GC-MS metabolites in mouse MPNST cell lines lacking Nf1 and Cdkn2a versus Nf1 and p53

Nerve sheath tumors were induced in the sciatic nerve of wild-type mice with Cas9 adenoviruses that disrupt Nf1 together with either Cdkn2a (which encodes p16Ink4a and p19Arf) or Trp53. These are the two main routes by which benign nerve sheath lesions become malignant in people. Cell lines were derived from independent tumors of each genotype and compared by targeted GC-MS metabolomics.

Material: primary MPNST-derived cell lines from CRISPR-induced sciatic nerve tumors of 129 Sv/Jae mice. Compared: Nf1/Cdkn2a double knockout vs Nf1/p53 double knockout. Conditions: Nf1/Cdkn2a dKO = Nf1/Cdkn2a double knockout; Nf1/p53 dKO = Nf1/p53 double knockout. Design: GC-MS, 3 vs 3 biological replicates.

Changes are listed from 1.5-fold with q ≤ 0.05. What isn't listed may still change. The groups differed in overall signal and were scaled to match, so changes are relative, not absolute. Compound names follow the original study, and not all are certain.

Of 67 compounds tested, none was higher and 1 lower in “Nf1/Cdkn2a dKO” than in “Nf1/p53 dKO”.

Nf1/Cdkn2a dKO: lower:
compound	fold change
Sedoheptulose 7-phosphate	2.7-fold

Sedoheptulose 7-phosphate, a non-oxidative pentose phosphate pathway intermediate handled by transketolase and transaldolase, is lower in the Cdkn2a-deleted lines. A single intermediate level does not show the direction of flux through the pathway. Each genotype is represented by cell lines from separate tumors, so differences between individual tumors add to the variation.